**Neutral lipids and sphingolipids detected in the canine cancer cell line Moresco**

Moresco is a canine cancer cell line from a panel profiled by untargeted lipidomics to explore why cell lines differ in their sensitivity to ferroptosis. Ferroptosis is cell death caused by iron-dependent peroxidation of polyunsaturated fatty acyl chains. Cells grown in serum-supplemented RPMI were extracted with methyl-tert-butyl ether and analysed by reversed-phase LC-MS in positive-ion mode, which detects mainly glycerolipids, cholesteryl esters and sphingolipids.

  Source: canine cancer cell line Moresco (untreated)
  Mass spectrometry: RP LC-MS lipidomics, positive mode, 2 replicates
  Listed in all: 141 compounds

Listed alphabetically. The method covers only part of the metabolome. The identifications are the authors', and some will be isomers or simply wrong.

| molecule | seen in |
| --- | --- |
| CE 18:1 | 2/2 |
| CE 18:2 | 2/2 |
| CE 20:3 | 2/2 |
| CE 20:4 | 2/2 |
| CE 22:6 | 2/2 |
| Cer 18:1;O/24:0 | 2/2 |
| Cer 18:1;O/24:1 | 2/2 |
| Cer 18:1;O2/14:0 | 1/2 |
| Cer 18:1;O2/16:0 | 2/2 |
| Cer 18:1;O2/22:0 | 2/2 |
| Cer 18:1;O2/24:0 | 2/2 |
| Cer 18:1;O2/24:1 | 2/2 |
| Cer 18:2;O2/16:0 | 2/2 |
| Cer 18:2;O2/24:0 | 2/2 |
| Coenzyme Q10 | 2/2 |
| DG 14:0_16:0 | 2/2 |
| DG 14:0_16:1 | 2/2 |
| DG 15:0_15:0 | 2/2 |
| DG 16:0_16:0 | 2/2 |
| DG 16:0_16:1 | 2/2 |
| DG 16:0_17:1 | 2/2 |
| DG 16:0_18:0 | 2/2 |
| DG 16:0_18:1 | 2/2 |
| DG 16:0_20:3 | 2/2 |
| DG 16:0_20:4 | 2/2 |
| DG 16:0_22:1 | 2/2 |
| DG 16:0_24:1 | 2/2 |
| DG 16:1_18:1 | 2/2 |
| DG 16:1_24:0 | 1/2 |
| DG 17:2_18:0 | 2/2 |
| DG 18:0_18:0 | 2/2 |
| DG 18:0_18:1 | 2/2 |
| DG 18:0_20:2 | 2/2 |
| DG 18:0_20:4 | 2/2 |
| DG 18:0_22:3 (tentative) | 2/2 |
| DG 18:0_22:4 | 2/2 |
| DG 18:0_22:5 | 2/2 |
| DG 18:1_18:1 | 2/2 |
| DG 18:1_18:2 | 2/2 |
| DG 18:1_19:1 | 2/2 |
| DG 18:1_20:2 | 2/2 |
| DG 18:1_20:4 | 2/2 |
| DG 18:1_22:1 | 2/2 |
| DG 18:1_22:2 | 2/2 |
| DG 18:1_22:3 (tentative) | 2/2 |
| DG 18:1_22:4 | 2/2 |
| DG 18:1_22:5 | 2/2 |
| DG 18:1_22:6 | 2/2 |
| Hex2Cer 18:1;O2/16:0 | 2/2 |
| Hex2Cer 18:1;O2/24:1 | 2/2 |
| HexCer 18:1;O2/16:0 | 2/2 |
| HexCer 18:1;O2/22:0 | 2/2 |
| HexCer 18:1;O2/24:0 | 2/2 |
| SM 32:1;O2 | 2/2 |
| SM 33:1;O2 | 2/2 |
| SM 34:0;O2 | 2/2 |
| SM 34:1;O2 | 2/2 |
| SM 34:2;O2 | 2/2 |
| SM 35:1;O2 | 2/2 |
| SM 36:1;O2 | 2/2 |
| SM 36:2;O2 | 2/2 |
| SM 38:1;O2 | 2/2 |
| SM 40:1;O2 | 2/2 |
| SM 41:1;O2 | 2/2 |
| SM 42:1;O2 | 2/2 |
| SM 42:2;O2 | 2/2 |
| SM 42:3;O2 | 2/2 |
| SM 44:2;O2 | 2/2 |
| ST 27:1;O | 2/2 |
| ST 27:2;O | 2/2 |
| TG 12:0_12:0_16:0 | 2/2 |
| TG 12:0_14:0_16:0 | 2/2 |
| TG 13:0_14:0_16:0 | 2/2 |
| TG 14:0_14:0_16:0 | 2/2 |
| TG 14:0_14:0_16:1 | 2/2 |
| TG 14:0_14:1_16:1 | 1/2 |
| TG 14:0_15:0_16:0 | 2/2 |
| TG 14:0_15:0_18:1 | 2/2 |
| TG 14:0_15:0_18:4 | 2/2 |
| TG 14:0_16:0_16:0 | 2/2 |
| TG 14:0_16:0_16:1 | 2/2 |
| TG 14:0_16:0_18:1 | 2/2 |
| TG 14:0_16:1_16:1 | 2/2 |
| TG 14:0_16:1_17:1 | 2/2 |
| TG 14:0_16:1_18:1 | 2/2 |
| TG 15:0_16:0_16:0 | 2/2 |
| TG 15:0_16:0_18:1 | 2/2 |
| TG 15:0_16:1_18:1 | 2/2 |
| TG 16:0_16:0_16:0 | 2/2 |
| TG 16:0_16:0_18:0 | 2/2 |
| TG 16:0_16:0_18:1 | 2/2 |
| TG 16:0_16:1_18:1 | 2/2 |
| TG 16:0_16:1_22:6 | 2/2 |
| TG 16:0_17:0_18:0 | 2/2 |
| TG 16:0_17:0_18:1 | 2/2 |
| TG 16:0_17:1_18:1 | 2/2 |
| TG 16:0_18:0_18:0 | 2/2 |
| TG 16:0_18:0_18:1 | 2/2 |
| TG 16:0_18:0_20:0 | 2/2 |
| TG 16:0_18:1_18:1 | 2/2 |
| TG 16:0_18:1_22:0 | 2/2 |
| TG 16:0_18:1_22:1 | 2/2 |
| TG 16:0_18:1_22:5 | 2/2 |
| TG 16:0_18:1_22:6 | 2/2 |
| TG 16:0_18:1_24:0 | 1/2 |
| TG 16:0_18:1_24:1 | 2/2 |
| TG 16:0_18:2_20:4 | 2/2 |
| TG 16:1_16:1_20:4 | 2/2 |
| TG 16:1_17:1_18:2 | 2/2 |
| TG 16:1_18:1_18:1 | 2/2 |
| TG 16:1_18:1_18:2 | 2/2 |
| TG 16:1_18:1_18:3 | 2/2 |
| TG 16:1_18:1_20:3 | 2/2 |
| TG 16:1_18:1_22:6 | 2/2 |
| TG 16:1_18:1_24:1 | 2/2 |
| TG 17:0_18:0_18:1 | 2/2 |
| TG 17:0_18:1_18:1 | 2/2 |
| TG 17:1_18:1_18:1 | 2/2 |
| TG 17:1_18:1_18:2 | 2/2 |
| TG 17:1_18:1_20:2 | 2/2 |
| TG 17:1_18:1_20:3 | 2/2 |
| TG 17:1_18:1_22:1 | 2/2 |
| TG 17:1_18:1_22:3 (tentative) | 2/2 |
| TG 18:0_18:0_18:1 | 2/2 |
| TG 18:0_18:1_18:1 | 2/2 |
| TG 18:0_18:1_19:1 | 2/2 |
| TG 18:0_18:1_20:3 | 2/2 |
| TG 18:1_18:1_18:1 | 2/2 |
| TG 18:1_18:1_18:2 | 2/2 |
| TG 18:1_18:1_19:1 | 2/2 |
| TG 18:1_18:1_20:1 | 2/2 |
| TG 18:1_18:1_20:3 | 2/2 |
| TG 18:1_18:1_22:2 | 2/2 |
| TG 18:1_18:1_22:4 | 2/2 |
| TG 18:1_18:1_22:5 | 2/2 |
| TG 18:1_18:1_22:6 | 2/2 |
| TG 18:1_18:1_24:0 | 2/2 |
| TG 18:1_18:2_22:6 | 1/2 |
| TG 18:1_18:2_24:1 | 2/2 |
| TG 18:1_19:1_20:2 | 2/2 |
| TG 18:1_20:1_22:3 | 2/2 |

Many triacylglycerols carry polyunsaturated chains, including docosahexaenoate (22:6), docosapentaenoate (22:5) and arachidonate (20:4). Besides ceramides and sphingomyelins, both monohexosyl- and dihexosylceramides were detected.